## Amino acids and biogenic amines in undifferentiated human pluripotent stem cells

Human pluripotent stem cells at the undifferentiated stage were sampled as the starting point of a stepwise differentiation toward lung progenitor cells, passing through definitive endoderm and anterior foregut endoderm. The study compared wild-type lines with lines lacking surfactant protein B (SFTPB). Metabolites were extracted from cell pellets and quantified with a commercial targeted LC-MS/MS kit covering a fixed panel of amino acids and biogenic amines.

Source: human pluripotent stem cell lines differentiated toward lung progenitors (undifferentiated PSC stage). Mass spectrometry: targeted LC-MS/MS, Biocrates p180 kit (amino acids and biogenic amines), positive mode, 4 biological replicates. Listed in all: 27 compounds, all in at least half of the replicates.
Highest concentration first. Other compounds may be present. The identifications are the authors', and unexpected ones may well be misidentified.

metabolite	found_in
Glutamine	4/4
Glutamic acid	4/4
Serine	4/4
Proline	4/4
Alanine	4/4
Arginine	4/4
Threonine	4/4
Leucine	3/4
Aspartic acid	3/4
Valine	4/4
Lysine	4/4
Isoleucine	4/4
Asparagine	4/4
Phenylalanine	4/4
Tyrosine	4/4
Methionine	4/4
Histidine	3/4
Kynurenine	4/4
Ornithine	3/4
Creatinine	4/4
2-Aminoadipic acid	2/4
trans-4-Hydroxyproline	3/4
Tryptophan	4/4
Spermine	4/4
Spermidine	4/4
Putrescine	2/4
ADMA	2/4

Glutamine, glutamic acid and serine are the most abundant compounds, with alanine and proline close behind. Kynurenine, a tryptophan breakdown product, is detected above tryptophan itself. The replicates are repeated differentiations of a few cell lines. The panel is targeted, so compounds outside it were not measured.